# Quinol oxidase subunit 2 (qoxA), Bacillus subtilis

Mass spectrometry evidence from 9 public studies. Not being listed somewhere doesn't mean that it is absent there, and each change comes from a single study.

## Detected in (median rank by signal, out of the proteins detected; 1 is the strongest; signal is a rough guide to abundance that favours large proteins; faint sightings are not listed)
- pellicle biofilm: rank 170 of 2500 (1 study)
- cultured cells: rank 190 of 1700 (6 studies, 160 to 580)
- spores: rank 210 of 1300 (1 study)
- spores and germinating cells: rank 960 of 1500 (1 study)

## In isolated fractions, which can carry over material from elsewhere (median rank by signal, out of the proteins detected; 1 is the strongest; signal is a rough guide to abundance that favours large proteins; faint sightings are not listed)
- cultured cells, soluble fraction: rank 300 of 1700 (1 study)

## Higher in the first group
- Bacillus subtilis PY79 cells with clean deletion of rsbRA-rsbS and all other stressosome components vs Bacillus subtilis PY79 wild-type cells; stressosome component deletion vs wild type, untreated: 1.5x (n=3)
- Bacillus subtilis PY79 cells with stop codons in rsbRA and rsbS and deletion of other stressosome components vs Bacillus subtilis PY79 wild-type cells; rsbRA and rsbS stop codons with other stressosome component deletions vs wild type, untreated: 1.8x (n=3)
- Bacillus subtilis 168 cells grown in LB; transition phase vs late exponential phase, wild type: 1.7x (n=4)

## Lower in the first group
- Bacillus subtilis PY79 cells with clean deletion of rsbRA-rsbS and all other stressosome components; 3% ethanol (60 min) vs untreated, in stressosome deletion strain: 2.4x (n=3)
- Bacillus subtilis PY79 cells with stop codons in rsbRA and rsbS and deletion of other stressosome components; 3% ethanol (60 min) vs untreated, in rsbRA/rsbS stop-codon strain: 2.7x (n=3)
- Bacillus subtilis cultures grown in LB medium at 37 °C; 60 min at 54 °C vs before heat shock, wild type: 1.6x (n=3)